Title: Library-matched metabolites in a Piper fimbriulatum plant extract

Piper fimbriulatum is a Neotropical member of the pepper family (Piperaceae). Its extract was analysed by liquid chromatography with tandem mass spectrometry as a teaching dataset for molecular networking, and compounds were named by matching fragment spectra to reference libraries. Many Piper species make amide alkaloids such as piplartine, which is built from 3,4,5-trimethoxycinnamic acid.

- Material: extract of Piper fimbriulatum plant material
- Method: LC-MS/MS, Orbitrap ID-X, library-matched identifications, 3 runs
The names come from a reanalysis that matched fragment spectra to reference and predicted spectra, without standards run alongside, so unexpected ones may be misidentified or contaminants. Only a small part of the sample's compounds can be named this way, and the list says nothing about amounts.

3,4,5-Trimethoxycinnamic acid: seen in 3 of 3 runs; Dihydropiplartine: seen in 3 of 3 runs; Feruloylputrescine: seen in 3 of 3 runs; Feruloyltyramine: seen in 3 of 3 runs; Pantothenic acid: seen in 3 of 3 runs; Phosphocholine: seen in 3 of 3 runs; Piperine: seen in 3 of 3 runs; Sesamin: seen in 3 of 3 runs; 3,4-Dimethoxycinnamic acid: seen in 2 of 3 runs; Asp-Phe: seen in 2 of 3 runs; Dopamine: seen in 2 of 3 runs; Higenamine: seen in 2 of 3 runs; Histidine: seen in 2 of 3 runs; Spermidine: seen in 2 of 3 runs; Tryptophan: seen in 2 of 3 runs.

Dihydropiplartine was matched alongside 3,4,5-trimethoxycinnamic acid, the acid part of piplartine-type amides, and alongside 3,4-dimethoxycinnamic acid. Other matches include the ferulic acid amides feruloyltyramine and feruloylputrescine, the lignan sesamin and piperine. These names come from spectral library matching only, so closely related isomers may be confused.